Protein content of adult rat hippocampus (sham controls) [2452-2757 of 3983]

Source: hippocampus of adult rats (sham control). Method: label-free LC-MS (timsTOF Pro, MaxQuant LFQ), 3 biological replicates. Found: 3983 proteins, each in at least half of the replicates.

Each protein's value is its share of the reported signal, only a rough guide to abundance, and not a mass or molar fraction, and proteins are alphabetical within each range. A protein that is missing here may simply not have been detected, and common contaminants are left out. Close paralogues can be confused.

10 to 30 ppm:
Abcf2 protein (Abcf2); Abraxas 2, BRISC complex subunit (Abraxas2); Medium-chain specific acyl-CoA dehydrogenase, mitochondrial (Acadm); Apoptotic chromatin condensation inducer 1 (Acin1); Acyl-CoA synthetase family member 3 (Acsf3); RCG60860 (Ado); Agpat3 protein (Agpat3); Apoptosis inducing factor, mitochondria associated 3 (Aifm3); A-kinase anchoring protein 7 (Akap7); Delta-aminolevulinic acid dehydratase (Alad); aldehyde dehydrogenase (NAD(+)) (Aldh1a1); Ankyrin repeat and MYND domain containing 2 (Ankmy2); Ankyrin repeat domain 13D (Ankrd13d); Acidic leucine-rich nuclear phosphoprotein 32 family member (Anp32e); AP complex subunit sigma (Ap1s1_predicted); Amyloid beta precursor protein binding family B member 1 (Apbb1); Ubiquitin-like-conjugating enzyme ATG3 (Apg3l); Adipocyte plasma membrane-associated protein (Apmap); Apolipoprotein A-IV (Apoa4); Apolipoprotein D (Apod); ARFGEF family member 3 (Arfgef3); Rho GTPase activating protein 32 (Arhgap32); Cdc42 guanine nucleotide exchange factor (GEF) 9, isoform CRA_d (Arhgef9); ADP-ribosylation factor-like 1, isoform CRA_b (Arl1); ADP-ribosylation factor-like protein 6 (Arl6).
Armadillo repeat containing 6 (Armc6); Arylsulfatase A (Arsa); ARVCF, delta catenin family member (Arvcf); ASPSCR1 tether for SLC2A4, UBX domain containing (Aspscr1); Calcium-transporting ATPase (Atp2b2); Calcium-transporting ATPase (Atp2c1); V-type proton ATPase proteolipid subunit (Atp6v0c); Ataxin 2 (Atxn2); BAG cochaperone 2 (Bag2); BAG family molecular chaperone regulator 5 (Bag5); HLA-B associated transcript 5, isoform CRA_b (Bat5); Lys-63-specific deubiquitinase BRCC36 (Brcc3); Bri3 binding protein (Bri3bp); Transcription factor BTF3 (Btf3l4); Voltage-dependent P/Q-type calcium channel subunit alpha (Cacna1a); Voltage-dependent L-type calcium channel subunit beta-1 (Cacnb1); Calcium/calmodulin-dependent protein kinase I, isoform CRA_a (Camk1); Calmodulin regulated spectrin-associated protein family, member 3 (Camsap3); Calpain 5, isoform CRA_a (Capn5); Cathepsin L (CatL); Coiled-coil domain containing 177 (Ccdc177); Coiled-coil domain containing 85A (Ccdc85a); Cyclin Y (Ccny); CD99 (Cd99); Cell death-inducing p53-target protein 1 (Cdip1).
CDP-diacylglycerol--inositol 3-phosphatidyltransferase (Cdipt); Cyclin-dependent kinase 14 (Cdk14); Centrin 2, isoform CRA_a (Cetn2); Complement factor H (Cfh); Coiled-coil-helix-coiled-coil-helix domain containing 2 (Chchd2l3); Charged multivesicular body protein 6 (Chmp6); Caseinolytic mitochondrial matrix peptidase chaperone subunit X (Clpx); Clavesin-1 (Clvs1); CCR4-NOT transcription complex, subunit 1 (Cnot1); Cnpy3 protein (Cnpy3); Cannabinoid receptor 1 (Cnr1); COMM domain containing 6 (Commd6); COMM domain containing 9 (Commd9); Coatomer subunit zeta (Copz1_predicted); Ubiquinone biosynthesis monooxygenase COQ6, mitochondrial (COQ6); Complement receptor related protein, isoform CRA_a (Crry); Cathepsin S (Ctss); Dolichyl-diphosphooligosaccharide--protein glycosyltransferase subunit DAD1 (Dad1); Diacylglycerol lipase-alpha (Dagla); SCF apoptosis response protein-1 (Dbndd2); DDB1 and CUL4 associated factor 7 (Dcaf7); Doublecortin (Dcx); RNA helicase (Ddx3); Direct IAP-binding protein with low pI (Diablo); DIRAS family GTPase 1 (Diras1).
DIS3-like exonuclease 2 (Dis3l2); Dkk3 protein (Dkk3); Dystrophin Dp71e (Dmd); DnaJ (Hsp40) homolog, subfamily C, member 11 (Dnajc11); DnaJ heat shock protein family (Hsp40) member C8 (Dnajc8); 5-hydroxymethyl-dUMP N-hydrolase (Dnph1); Dedicator of cytokinesis 10 (Dock10); Dedicator of cytokinesis 9 (Dock9); Sphingosine 1-phosphate receptor 1 (Edg1); Eukaryotic translation elongation factor 1 epsilon 1 (Eef1e1); EH-domain containing 4 (Ehd4); Eukaryotic translation initiation factor 3 subunit M (Eif3m); Elongator complex protein 3 (Elp3); Emerin (Emd); Peptidyl-prolyl cis-trans isomerase (ENSRNOG00000067128); receptor protein-tyrosine kinase (Ephb3); Fatty-acid amide hydrolase 1 (Faah); Family with sequence similarity 171, member A2 (Fam171a2); Family with sequence similarity 185, member A (Fam185a); Fibrillarin, isoform CRA_a (Fbl); F-box only protein 6 (Fbxo6); Fetuin beta, isoform CRA_b (Fetub); peptidylprolyl isomerase (Fkbp5); Formin 2 (Fmn2); Formin-like 2 (Fmnl2).
protein-ribulosamine 3-kinase (Fn3k); Farnesyltransferase, CAAX box, alpha (Fnta); FRY microtubule binding protein (Fry); Glycerophosphodiester phosphodiesterase domain containing 1 (Gdpd1); Guided entry of tail-anchored proteins factor 4 (Get4); Elongation factor G, mitochondrial (Gfm1); BWK-1 (Gid8); Gap junction protein (Gjc3); Alpha-galactosidase (Gla); Glycine cleavage system P protein (Gldc); Glutaredoxin 2 (Thioltransferase), isoform CRA_a (Glrx2); Glucosamine-6-phosphate isomerase (Gnpda2); Gasdermin E (Gsdme); Intracellular hyaluronan-binding protein 4 (Habp4); Host cell factor C1 (Hcfc1); Histone deacetylase 11 (Hdac11); Histone deacetylase 2 (Hdac2); Hydroxysteroid dehydrogenase like 2 (Hsdl2); Immunoglobulin-like domain containing receptor 2 (Ildr2); Intersectin 2 (Itsn2); Potassium voltage-gated channel, shaker-related subfamily, member 1 (Kcna1); A-type potassium channel modulatory protein KCNIP2 (Kcnip2); Kv channel-interacting protein 4 (Kcnip4); Kinesin-associated protein 3 (Kifap3); Kelch-like protein 22 (Klhl22).
Importin subunit alpha (Kpna6); Endoribonuclease LACTB2 (Lactb2); Ragulator complex protein LAMTOR5 (Lamtor5); Galectin-5 (Lgals5); LIM domain containing 2, isoform CRA_b (Limd2); Lectin, mannose-binding 2 (Lman2); Heterogeneous nuclear ribonucleoprotein A3-like (LOC100911361); Similar to LIM domain containing preferred translocation partner in lipoma LIM domain-containing preferred translocation partner in lipoma Lipoma-preferred-partner protein (Lpp); LPS-responsive beige-like anchor (Predicted) (Lrba_predicted); Leucine-rich repeat-containing 8, isoform CRA_a (Lrrc8); Leucine-rich repeat transmembrane neuronal protein 1 (Lrrtm1); RCG44066 (Lyrm4); Leucine zipper and CTNNBIP1 domain containing, isoform CRA_a (Lzic); alpha-mannosidase (Man2c1); Microtubule-associated protein 7 (Map7); non-specific serine/threonine protein kinase (Mark3); Mapk-regulated corepressor-interacting protein 1 (Mcrip1); Magnesium-dependent phosphatase 1 (Mdp1); Methyl-CpG-binding protein 2 (Mecp2); Methionine aminopeptidase (Metap1); Megalencephalic leukoencephalopathy with subcortical cysts 1 homolog (Human) (Predicted) (Mlc1_predicted); Musashi RNA-binding protein 2 (Msi2); Myotubularin related protein 12 (Mtmr12); mevalonate kinase (Mvk); Myosin light chain kinase, smooth muscle (Mylk).
N(alpha)-acetyltransferase 15, NatA auxiliary subunit (Naa15); H/ACA ribonucleoprotein complex non-core subunit NAF1 (Naf1); Neurobeachin-like 1 (Nbeal1); NLR family member X1 (Nlrx1); Nucleolar protein 3 (Nol3); Nitric oxide synthase (Nos1); Nardilysin convertase (Nrdc); Neuropilin 2, isoform CRA_c (Nrp2); NMDA receptor synaptonuclear signaling and neuronal migration factor (Nsmf); 5-nucleotidase (Nt5e); Negative regulator of ubiquitin-like proteins 1 (Nub1); ADP-sugar pyrophosphatase (Nudt5); NACHT and WD repeat domain containing 2 (Nwd2); Osteoclast stimulating factor 1, isoform CRA_a (Ostf1); ubiquitinyl hydrolase 1 (Otud6b); Polyadenylate-binding protein (Pabpc4); Platelet-activating factor acetylhydrolase, isoform 1b, alpha1 subunit, isoform CRA_a (Pafah1b3); Peptidylglycine alpha-amidating monooxygenase, isoform CRA_d (Pam); Poly(RC) binding protein 3 (Pcbp3); Protocadherin 9 (Pcdh9); Pcyox1l protein (Pcyox1l); Phosphodiesterase (Pde4b); Pyruvate dehydrogenase phosphatase regulatory subunit (Pdpr); PEF protein with a long N-terminal hydrophobic domain (Peflin); Peroxisomal membrane protein PEX14 (Pex14).
PiggyBac transposable element derived 5 (Pgbd5); Progesterone receptor membrane component 2, isoform CRA_c (Pgrmc2); Phosphatidylinositol transfer protein, beta (Pitpnb); Phosphatidylinositol transfer protein, cytoplasmic 1 (Pitpnc1); Plakophilin-2 (Pkp2); 1-phosphatidylinositol 4,5-bisphosphate phosphodiesterase gamma (Plcg1); Plasminogen (Plg); Plasminogen receptor (KT) (Plgrkt); Phosphomannomutase (Pmm2); PTPRF interacting protein alpha 4 (Ppfia4); protein-serine/threonine phosphatase (Ppm1b); Protein phosphatase 1, regulatory (Inhibitor) subunit 1A, isoform CRA_d (Ppp1r1a); Serine/threonine-protein phosphatase 2A 55 kDa regulatory subunit B (Ppp2r2d); Serine/threonine-protein phosphatase 2A 56 kDa regulatory subunit (Ppp2r5d); Acetyl-CoA carboxylase kinase (Prkaa1); Protein kinase, AMP-activated, beta 2 non-catalytic subunit, isoform CRA_a (Prkab2); Prkag2 protein (Prkag2); Protein arginine methyltransferase 8 (Prmt8); ribose-phosphate diphosphokinase (Prps2); Hypoxanthine phosphoribosyltransferase (Prtfdc1_predicted); Proteasome inhibitor PI31 subunit (Psmf1); Protein tyrosine phosphatase 4A2 (Ptp4a2); Tyrosine-protein phosphatase non-receptor type (Ptpn1); Protein tyrosine phosphatase, receptor type, N (Ptprn); Pyrroline-5-carboxylate reductase (Pycr2).
Max dimerization protein 3 (Rab24); RAB31, member RAS oncogene family (Rab31); small monomeric GTPase (Rab8a); RAB interacting factor (Rabif); RAS p21 protein activator 1 (Rasa1); RAS p21 protein activator 3 (Rasa3); RNA-binding protein 8A (Rbm8_predicted); RCG20695, isoform CRA_b (rCG_20695); guanylate cyclase (rCG_24520); RCG28097 (rCG_28097); RCG28670, isoform CRA_a (rCG_28670); RCG30218, isoform CRA_a (rCG_30218); RCG30836, isoform CRA_a (rCG_30836); RCG35051, isoform CRA_a (rCG_35051); Spondin-1 (rCG_39552); RCG39653, isoform CRA_e (rCG_39653); Mitochondrial import inner membrane translocase subunit (rCG_39977); RCG40648, isoform CRA_a (rCG_40648); RNA-binding protein FXR1 (rCG_41429); RCG41792, isoform CRA_a (rCG_41792); 3-oxoacyl-[acyl-carrier-protein] synthase, mitochondrial (rCG_42150); RCG43036 (rCG_43036); cysteine--tRNA ligase (rCG_43187); RCG43937, isoform CRA_b (rCG_43937); Tubulin-specific chaperone E (rCG_45350).
RCG46129, isoform CRA_b (rCG_46129); RCG47996, isoform CRA_a (rCG_47996); RCG52140, isoform CRA_b (rCG_52140); APC membrane recruitment protein 2 (rCG_52146); RCG53912, isoform CRA_a (rCG_53912); Protein FAM136A (rCG_56506); HBS1-like protein (rCG_57303); Transcription elongation factor (rCG_63250); Alpha-tubulin N-acetyltransferase 1 (RGD1303066); Uncharacterized protein RGD1309188_predicted (RGD1309188_predicted); Similar to U5 snRNP-specific protein (Prp8-binding) (Predicted), isoform CRA_a (RGD1309198_predicted); Similar to RIKEN cDNA 4931406C07, isoform CRA_b (RGD1309534); ER membrane protein complex subunit 1 (RGD1310427_predicted); Similar to HS1 binding protein 3 (Predicted) (RGD1311331_predicted); Shootin-1 (RGD1311558_predicted); Small acidic protein (RGD1311703); Coatomer subunit gamma (RGD1566215_predicted); RCG44820 (Rgs7bp); Large ribosomal subunit protein uL13 (Rpl13a); Regulatory associated protein of MTOR, complex 1 (Rptor); RWD domain containing 1 (Rwdd1); NAD(+) hydrolase SARM1 (Sarm1); serine--tRNA ligase (Sars2); Squamous cell carcinoma antigen recognized by T-cells 3 (Predicted) (Sart3_predicted); Sec1 family domain containing 1 (Scfd1).
SCY1 like pseudokinase 2 (Scyl2); Syndecan (Sdc4); SEL1L adaptor subunit of ERAD E3 ubiquitin ligase (Sel1l); NAD-dependent protein deacetylase (Sirt3); Solute carrier family 15 (H+/peptide transporter), member 2, isoform CRA_e (Slc15a2); Solute carrier family 27 (Fatty acid transporter), member 4 (Slc27a4); Solute carrier family 38, member 3, isoform CRA_a (Slc38a3); Choline transporter-like protein (Slc44a2_predicted); Sodium- and chloride-dependent glycine transporter 1 (Slc6a9); Sodium/hydrogen exchanger 6 (Slc9a6); Stromal membrane-associated protein 1-like (Smap1l); sphingomyelin phosphodiesterase (Smpd3); Spermine synthase (Sms); Small nuclear ribonucleoprotein Sm D1 (Snrpd1_predicted); Syntrophin, beta 1 (Sntb1); Signal recognition particle subunit SRP72 (Srp72); SFRS protein kinase 2 (Srpk2); Stromal interaction molecule 2 (Stim2); Small ubiquitin-related modifier (Sumo1); Synaptotagmin III (Syt3); threonine--tRNA ligase (Tars2); TBC1 domain family, member 17 (Predicted) (Tbc1d17_predicted); Tubulin folding cofactor C (Tbcc); protein-glutamine gamma-glutamyltransferase (Tgm2); Thrombospondin type-1 domain-containing protein 7A (Thsd7a).
Thiamine-triphosphatase (Thtpa); Transmembrane 9 superfamily member 2 (Tm9sf2); Transmembrane and coiled-coil domain family 3 (Predicted), isoform CRA_a (Tmcc3_predicted); Transmembrane protein 132B (Tmem132b); Transportin 3 (Tnpo3); Tumor protein p53 binding protein 1 (Tp53bp1); TNF receptor-associated factor (Traf3); Trafficking protein particle complex subunit 10 (Trappc10); Trafficking protein particle complex subunit 12 (Trappc12); Trafficking protein particle complex subunit 8 (Trappc8); RING-type E3 ubiquitin transferase (Trim32); Tetratricopeptide repeat domain 9B (Ttc9b); Tetratricopeptide repeat domain 9C (Ttc9c); Taxilin alpha (Txlna); Ubiquitin-like modifier activating enzyme 6 (Uba6); Ubiquitin-like protein 4A (Ubl4a); Ubiquinol-cytochrome-c reductase complex assembly factor 2 (Uqcc2); Ubiquitin carboxyl-terminal hydrolase 47 (Usp47); Spermatogenesis-defective protein 39 homolog (Vipas39); Vacuolar protein sorting-associated protein 16 homolog (Vps16); Vacuolar protein sorting-associated protein 28 homolog (Vps28_predicted); Vacuolar protein sorting-associated protein 33B (Vps33b); vesicle-fusing ATPase (Vps4b); Vacuolar protein sorting-associated protein 53 homolog (Vps53); Wiskott-Aldrich syndrome protein family member (Wasf2).
WD repeat domain 41 (Wdr41); WD repeat domain phosphoinositide-interacting protein 2 (Wipi2); YTH domain-containing family protein (Ythdf3_predicted); Zinc finger CCCH domain-containing protein 15 (Zc3h15); Zinc finger RNA binding protein (Zfr); Zinc finger FYVE-type containing 1 (Zfyve1).